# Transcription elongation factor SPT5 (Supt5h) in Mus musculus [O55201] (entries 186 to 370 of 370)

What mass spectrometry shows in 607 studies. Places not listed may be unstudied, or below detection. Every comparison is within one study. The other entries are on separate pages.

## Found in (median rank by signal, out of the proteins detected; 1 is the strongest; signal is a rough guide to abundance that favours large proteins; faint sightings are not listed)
- submandibular gland | rank 1600 of 3900 (1 study)
- thoracic aorta | rank 2300 of 7900 (1 study)
- skin fibroblasts | rank 1900 of 5400 (1 study)
- bone marrow | rank 1700 of 4400 (4 studies, 1300 to 1900)
- forepaw | rank 1500 of 3500 (1 study)
- skin | rank 1900 of 5400 (2 studies, 1400 to 2500)
- cerebellum | rank 1900 of 5500 (7 studies, 1600 to 3000)
- cortical GFP-negative cells | rank 1700 of 3900 (2 studies, 1400 to 1900)
- pancreatic epithelial cells | rank 1900 of 5400 (1 study)
- lung | rank 2100 of 6000 (16 studies, middle half 1500 to 2700)
- Pfa1 embryonic fibroblasts | rank 1200 of 1900 (1 study)
- Hoxb8-derived neutrophils | rank 1700 of 3900 (1 study)
- large intestine | rank 2400 of 7300 (1 study)
- Hepa 1-6 cells | rank 2400 of 7800 (1 study)
- pericytes | rank 2000 of 5000 (1 study)
- cerebral microvessels | rank 1300 of 2300 (1 study)
- hepatocytes | rank 2300 of 6600 (3 studies, 790 to 3300)
- nucleus pulposus | rank 1800 of 4300 (1 study)
- midbrain | rank 2000 of 5100 (1 study)
- thalamus | rank 2700 of 8800 (1 study)
- splenic red pulp macrophages | rank 2300 of 6400 (1 study)
- Paneth cells (Mus musculus with Salmonella enterica) | rank 1900 of 4600 (1 study)
- small intestine | rank 2200 of 6000 (2 studies, 1900 to 2500)
- small intestine epithelium | rank 1900 of 4200 (2 studies, 1400 to 2400)
- jejunum | rank 2100 of 5400 (3 studies, 1600 to 2900)
- Paneth cells | rank 2000 of 4600 (1 study)
- RIL-175 cells | rank 1300 of 1900 (1 study)
- KP-1 cells | rank 1800 of 3600 (1 study)
- GT1-7 cells | rank 1800 of 3700 (1 study)
- intestine | rank 2300 of 6000 (4 studies, 1100 to 3400)
- liver | rank 2200 of 5300 (63 studies, middle half 1500 to 3000)
- kidney | rank 2300 of 5800 (20 studies, middle half 1800 to 2600)
- Hoxb8-derived macrophages | rank 2200 of 5100 (2 studies, 1800 to 2500)
- intestinal crypts | rank 1800 of 3800 (2 studies, 1800 to 1900)
- back skin dermis | rank 1300 of 1900 (1 study)
- osteoclasts | rank 1800 of 3400 (1 study)
- brain endothelial cells | rank 2000 of 4300 (5 studies, 1500 to 2000)
- pancreatic cancer cells | rank 2600 of 7100 (1 study)
- dorsal root ganglion | rank 2700 of 7900 (3 studies, 2700 to 2800)
- stomach | rank 2700 of 7700 (3 studies, 2600 to 2800)
- reticulocytes | rank 1500 of 2500 (1 study)
- blood plasma | rank 1500 of 2400 (1 study)
- granulosa cells | rank 1800 of 3200 (1 study)
- adipose tissue | rank 2600 of 6500 (1 study)
- RAW264.7 cells (Mus musculus with Streptococcus suis) | rank 1700 of 2800 (1 study)
- calvaria | rank 2200 of 4600 (1 study)
- cardiomyocytes | rank 2500 of 5800 (2 studies, 1500 to 3400)
- gonadal adipose tissue | rank 2600 of 6400 (1 study)
- mast cells | rank 2600 of 6600 (1 study)
- brain | rank 2600 of 6000 (29 studies, middle half 1900 to 3500)
- intestinal epithelial cells | rank 2900 of 7300 (1 study)
- striatum | rank 2700 of 6500 (5 studies, 1800 to 4200)
- macrophages | rank 2500 of 5500 (2 studies, 2400 to 2600)
- primary neurons | rank 3300 of 9200 (1 study)
- liver-recruited macrophages | rank 2300 of 4600 (1 study)
- 3T3-L1 adipocytes | rank 1900 of 3000 (1 study)
- prefrontal cortex | rank 2700 of 6200 (3 studies, 1500 to 3100)
- colon | rank 2300 of 4400 (8 studies, middle half 2100 to 3200)
- hippocampus | rank 2600 of 5700 (16 studies, middle half 2200 to 3200)
- aorta | rank 2400 of 4600 (2 studies, 2200 to 2600)
- dentate gyrus granule cell layer | rank 2200 of 3700 (1 study)
- subcutaneous adipose tissue | rank 2800 of 6200 (2 studies, 2000 to 3600)
- cortex | rank 2300 of 4200 (1 study)
- late 2-cell embryo | rank 2600 of 5200 (2 studies, 2400 to 2800)
- left atrium | rank 2600 of 5300 (2 studies, 2400 to 2800)
- cecum | rank 2400 of 4200 (1 study)
- cortico-hippocampal neurons | rank 2200 of 3800 (1 study)
- astrocytes | rank 3000 of 6800 (2 studies, 2500 to 3500)
- heart left ventricle | rank 2600 of 5000 (3 studies, 2100 to 2600)
- heart | rank 2500 of 4500 (14 studies, middle half 1800 to 2800)
- visceral adipose tissue | rank 3000 of 6300 (2 studies, 2500 to 3400)
- skeletal muscle | rank 2400 of 4200 (6 studies, 950 to 3600)
- soleus muscle | rank 2600 of 5000 (3 studies, 720 to 2700)
- sciatic nerve | rank 3100 of 6700 (4 studies, 2000 to 3100)
- subcutaneous white adipose tissue | rank 2900 of 6100 (3 studies, 2700 to 3800)
- right atrium | rank 2800 of 5500 (2 studies, 2700 to 2900)
- quadriceps muscle | rank 2600 of 4700 (2 studies, 2600 to 2700)
- corpus callosum | rank 2600 of 4500 (1 study)
- fetal liver HSPCs | rank 2400 of 3800 (1 study)
- primary hepatocytes | rank 2700 of 4900 (2 studies, 2500 to 3000)
- late 1-cell embryo | rank 2900 of 5200 (2 studies, 2400 to 3300)
- MII oocytes | rank 2900 of 5200 (2 studies, 2500 to 3300)
- calvarial osteoblasts | rank 2800 of 4800 (1 study)
- right ventricle | rank 2800 of 4900 (2 studies, 2500 to 3100)
- brown adipose tissue | rank 2900 of 4700 (5 studies, 1200 to 4000)
- epididymal white adipose tissue | rank 3300 of 6200 (3 studies, 1800 to 3400)
- left ventricle | rank 3100 of 4900 (3 studies, 2600 to 3500)
- gonadal white adipocytes | rank 3800 of 7600 (1 study)
- kidney tubules | rank 3300 of 5600 (1 study)
- hypothalamus | rank 3700 of 6700 (4 studies, 3400 to 4300)
- hippocampal neurons | rank 3900 of 7300 (2 studies, 3200 to 4600)
- nucleus accumbens | rank 3400 of 5400 (1 study)

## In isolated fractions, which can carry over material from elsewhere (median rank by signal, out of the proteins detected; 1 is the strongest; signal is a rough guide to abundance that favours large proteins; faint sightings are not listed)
- liver, nucleus | rank 150 of 2800 (1 study)
- early differentiated embryonic stem cells, chromatin | rank 210 of 4200 (1 study)
- 8661 pancreatic cancer cells, culture medium | rank 200 of 2600 (1 study)
- epiblast stem cells, chromatin | rank 270 of 4000 (1 study)
- liver, pericentric heterochromatin | rank 200 of 2100 (1 study)
- brain, nucleus | rank 290 of 3100 (1 study)
- embryonic stem cells, chromatin | rank 310 of 3400 (6 studies, 200 to 560)
- forebrain excitatory neurons, nucleus | rank 280 of 2100 (1 study)
- brain, pericentric heterochromatin | rank 380 of 2800 (1 study)
- liver, extracellular matrix | rank 380 of 2800 (1 study)
- embryonic stem cells, nuclear extract | rank 430 of 3200 (2 studies, 410 to 450)
- embryonic stem cells, nucleus | rank 510 of 4200 (3 studies, 300 to 830)
- 9091 pancreatic cancer cells, culture medium | rank 430 of 2700 (1 study)
- pluripotent stem cells, chromatin | rank 670 of 5600 (1 study)
- retina outer nuclear layer, outer nuclear layer | rank 530 of 3200 (1 study)
- embryonic stem cells, cytosol | rank 580 of 3300 (1 study)
- pachytene/diplotene/diakinesis spermatocytes, chromatin | rank 510 of 2000 (1 study)
- pancreas, soluble fraction | rank 720 of 4000 (1 study)
- primary myoblasts, cytoplasm | rank 860 of 3800 (1 study)
- stem cells, chromatin | rank 920 of 4300 (1 study)
- MH-S cells, extracellular vesicles | rank 970 of 4300 (1 study)
- cancer-associated fibroblasts, culture medium | rank 910 of 3400 (1 study)
- brain endothelial cells, extracellular vesicles | rank 1100 of 4900 (1 study)
- T-cell blasts, exosomes | rank 1000 of 3500 (1 study)
- C2C12 cells, nucleus | rank 1400 of 5800 (1 study)
- mesothelial cells, cytosol | rank 1200 of 4200 (1 study)
- small intestinal epithelial cells, cytosol | rank 1500 of 4900 (1 study)
- bone marrow, cytoplasm | rank 1800 of 7300 (1 study)
- cerebral cortex, synaptoneurosomes | rank 2000 of 8600 (1 study)
- cerebral cortex, cytosol | rank 2300 of 8200 (1 study)
- brain microvessels, microvascular fragments | rank 2400 of 9100 (1 study)

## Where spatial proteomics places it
- nucleus | liver

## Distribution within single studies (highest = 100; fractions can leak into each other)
- blastocyst 100, morula 36, 8-cell embryo 9
- thymus 100, spleen 79, lung 8, kidney 1
- blastocyst 100, morula 64, 8-cell embryo 56, 4-cell embryo 22, down to MII oocytes 14
- microglia 100, cultured microglia 25, BV-2 cells 17
- bone marrow 100, liver 96, small intestine 95, spleen 86, down to heart 44
- fractions of neural stem cells: nucleus 100, cytosol 52, whole 35
- cerebellum 100, olfactory bulb 86, frontal cortex 61, hippocampus 60, down to striatum 49

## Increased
- 8-cell embryo vs 4-cell embryo — mouse oocytes and preimplantation embryos — 2.5x (n=3)
- trametinib plus nintedanib (3 days) vs untreated — secreted proteins in concentrated culture supernatant of mouse 9091 pancreatic cancer cells — 1.5x (n=3)
- trametinib plus nintedanib (7 days) vs untreated — secreted proteins in concentrated culture supernatant of mouse 9091 pancreatic cancer cells — 2.1x (n=3)
- blastocyst vs full-grown oocyte — blastocysts from C57BL/6J female x PWK/PhJ male mice, cultured in vitro from 8-cell embryos vs full-grown oocytes of C57BL/6J female mice — 31x (n=2)
- unilateral ureteral obstruction vs sham operation — kidney of adult mice — quantified only in UUO (n=5)
- young plasma sEV injection vs PBS injection — kidney of 21-month-old male C57BL/6J mice — 1.4x (n=4)
- high-fat diet vs regular chow diet, 6 months — liver of Ldlr-deficient mice — 2.7x (n=6)
- hepatocyte-specific Atg7 knockout vs control — cytoplasmic fraction of livers from 3-month-old C57BL/6 mice — 2.2x
- 4F mini-oocytes (day 21) vs in vivo fully grown oocytes — oocyte-like cells (mini-oocytes) induced in culture from mouse embryonic stem cells vs fully grown oocytes collected from ovaries of mice — 2.8x (n=3)
- 8F mini-oocytes (day 21) vs in vivo fully grown oocytes — oocyte-like cells (mini-oocytes) induced in culture from mouse embryonic stem cells vs fully grown oocytes collected from ovaries of mice — 2.9x (n=3)

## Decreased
- TLR9 ligand added vs none, in Rock1 knockout B cells stimulated with anti-IgM and anti-CD40 — splenic CD23+ B cells from mice, purified and stimulated in vitro — 1.3x (n=4)
- Pam3CSK4 (100 ng/mL, 6 h) vs untreated — immortalized bone-marrow-derived macrophages from mice — 1.5x (n=3)
- 4 weeks vs 1 week of age — kidney of C57BL/6J mice — 1.6x (n=10)
- P0 vs E17 — neocortex lysate of CD-1 mice — 1.9x (n=3)
- valinomycin vs vehicle — mouse NIH-3T3 fibroblasts — quantified only in DMSO control (n=3)
- postnatal day 5 vs day 2 — oocytes isolated from mouse ovaries — 2.3x (n=6)
- postnatal day 15 vs day 10 — oocytes isolated from mouse ovaries — 2.1x (n=6)

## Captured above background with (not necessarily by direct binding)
- anti-GR pull-down vs IgG pull-down, in wild-type cells — anti-GR ChIP pull-downs from mouse embryonic fibroblasts — quantified only in wild-type GR (n=3)
- EdU pulse-chase (2 h) vs DMSO control with 2 h chase — streptavidin pull-downs of EdU-labelled DNA-bound proteins from murine polyomavirus-infected C57 mouse embryonic fibroblasts — 11x (n=5)
- wild-type Morc3-3xFLAG rescue pull-down vs untagged control pull-down — anti-FLAG pull-downs from crosslinked chromatin of mouse embryonic stem cells — quantified only in Morc3 wt rescue (n=3)
- anti-RNAPII pull-down vs IgG control, DMSO-treated cells — immunoprecipitates from mouse DPY30-mAID embryonic stem cells — 4.7x (n=3)
- anti-RNAPII pull-down vs IgG control, auxin-treated cells (8 h) — immunoprecipitates from mouse DPY30-mAID embryonic stem cells — 5.2x (n=3)
- EU-labelled vs no-EU control, 0 h of NANOG degradation — EU-RNA click-chemistry pull-downs from mouse embryonic stem cells — quantified only in EU 0 h (n=3)
- EU-labelled vs no-EU control, 2 h of NANOG degradation — EU-RNA click-chemistry pull-downs from mouse embryonic stem cells — 4.1x (n=3)
- anti-PER2 immunoprecipitation from wild-type vs Per1/2 knockout extract — immunoprecipitates from liver nuclear extracts of mice — 2.1x (n=2)
- TRF2 ChIP vs IgG ChIP — ChIP pull-downs of crosslinked chromatin from mouse liver — 33x (n=4)
- pSer2-RNAPII pull-down vs IgG control — anti-pSer2-RNAPII immunoprecipitates from mouse embryonic fibroblasts vs anti-IgG control immunoprecipitates from mouse embryonic fibroblasts — quantified only in pSer2-RNAPII IP (n=3)
- MCM2-TurboID pull-down vs control — streptavidin pull-downs of biotinylated proteins from S-phase synchronized mouse NIH3T3 cells — 5x (n=2)
- POLE3-TurboID pull-down vs control — streptavidin pull-downs of biotinylated proteins from S-phase synchronized mouse NIH3T3 cells — 5.2x (n=2)
- Foxl2 ChIP-SICAP vs no-antibody control — ovaries of adult mice, chromatin pull-downs — quantified only in Foxl2 ChIP (n=2)
- CHD1 antibody pull-down vs IgG control pull-down — anti-CHD1 pull-downs of crosslinked chromatin from mouse prostate adenocarcinoma epithelial cells vs anti-IgG pull-downs of crosslinked chromatin from mouse prostate adenocarcinoma epithelial cells — 17x (n=2)

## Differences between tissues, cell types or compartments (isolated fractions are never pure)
- brain capillary fraction vs whole brain lysate — Mus musculus — 2.1x higher (n=4)
- isolated brain endothelial cells vs full brain tissue — Mus musculus — 3x higher (n=4)
- cerebellum vs frontal cortex — Mus musculus — 1.6x higher (n=8)
- villi vs crypts, both pair-fed — Mus musculus — 1.6x lower (n=7)
- kidney vs brain — Mus musculus — 1.4x higher (n=2)
- kidney vs liver, ZT4 — Mus musculus nuclear extract — 1.9x lower (n=3)
- lung vs liver — Mus musculus membranes — 300x higher (n=3)
- nucleus vs whole cell input — mouse neural stem cells — 2.9x higher (n=4)
- nucleus vs cytosol — mouse neural stem cells — 1.8x higher (n=4)
- podocytes vs endothelial cells — Mus musculus — 1.6x lower (n=5)
- outer nuclear layer vs photoreceptor segments, in control mice — Mus musculus — 8.6x higher (n=6)
- TIS vs parental cell lysate — Mus musculus T-cell blasts — 4.8x lower (n=3)
- exosomes vs parental cell lysate — Mus musculus T-cell blasts — 2.9x lower (n=3)
- TIS vs parental cell lysate — Mus musculus T-cell blasts — 8.6x lower (n=3)

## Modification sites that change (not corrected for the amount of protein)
- S664 phosphorylation (O55201): HBSS starvation (1 h) vs fed DMEM, in ULK1-re-expressing cells — ULK1/ULK2 double knockout mouse embryonic fibroblasts — 2.4x higher (n=5)
- S669 phosphorylation (O55201): HBSS starvation (1 h) vs fed DMEM, in ULK1-re-expressing cells — ULK1/ULK2 double knockout mouse embryonic fibroblasts — 2.1x higher (n=5)
- S684 phosphorylation (O55201): HBSS starvation (1 h) vs fed DMEM, in ULK1-re-expressing cells — ULK1/ULK2 double knockout mouse embryonic fibroblasts — 1.7x lower (n=5)
- S798 phosphorylation (O55201): ruxolitinib and EPO vs EPO alone, wild-type JAK2 — mouse Ba/F3 pro-B cells expressing JAK2 — 2.6x lower (n=4)
- T1028 phosphorylation (O55201): Fgfr2 lacking exon 18 overexpression vs GFP — mouse NMuMG mammary epithelial cells stably expressing the indicated construct — 1.7x lower (n=4)
- T661 phosphorylation (O55201): ruxolitinib and EPO vs EPO alone, wild-type JAK2 — mouse Ba/F3 pro-B cells expressing JAK2 — 1.6x higher (n=4)
- T661 phosphorylation (O55201): etoposide (0.5 µM, 4 h) vs untreated — mouse embryonic stem cells grown in SILAC medium — 2.8x higher (n=2)
- T793 phosphorylation (O55201): Ybx1 shRNA knockdown vs non-targeting shRNA — mouse Ba/F3 pro-B cells expressing JAK2 V617F — 1.9x lower (n=4)
- T800 phosphorylation (O55201): Ybx1 shRNA knockdown vs non-targeting shRNA — mouse Ba/F3 pro-B cells expressing JAK2 V617F — 2.4x lower (n=4)